Title: ABZ1, Aminodeoxychorismate synthase in Saccharomyces cerevisiae

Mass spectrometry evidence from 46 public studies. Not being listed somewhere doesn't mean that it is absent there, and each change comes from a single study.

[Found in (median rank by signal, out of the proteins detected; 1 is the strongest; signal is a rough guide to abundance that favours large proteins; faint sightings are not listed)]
* cultured cells; rank 1800 of 3700 (44 studies, middle half 1500 to 2300)

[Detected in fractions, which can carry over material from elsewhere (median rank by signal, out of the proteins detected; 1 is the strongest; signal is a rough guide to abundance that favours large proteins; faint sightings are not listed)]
* cultured cells, cytosol; rank 490 of 2600 (1 study)

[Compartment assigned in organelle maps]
* cytosol; yeast cells

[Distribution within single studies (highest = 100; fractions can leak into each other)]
* fractions of cultured cells: cytosol 100, 78,000 g pellet 5, 24,000 g pellet 5, 12,000 g pellet 5, down to 1,000 g pellet 2

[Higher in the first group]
* ups1Δ vs wild type — Saccharomyces cerevisiae cells grown in synthetic complete glucose medium — 2.2x (n=4)
* 37 °C for 60 min vs 25 °C, Hsf1-depleted Msn2/4-deleted cells — Saccharomyces cerevisiae cells — quantified only in Mutant pellet 37C (n=3)
* 2 h glycerol at 37°C vs glucose, wild type — Saccharomyces cerevisiae BY4741 cells — 1.7x (n=4)

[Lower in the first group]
* nitrogen limitation (C/N 30) vs carbon limitation — Saccharomyces cerevisiae chemostat cultures at dilution rate 0.2 per hour — 1.4x (n=2)
* nitrogen limitation (C/N 50) vs carbon limitation — Saccharomyces cerevisiae chemostat cultures at dilution rate 0.2 per hour — 1.5x (n=2)
* nitrogen limitation (C/N 115) vs carbon limitation — Saccharomyces cerevisiae chemostat cultures at dilution rate 0.2 per hour — 1.6x (n=2)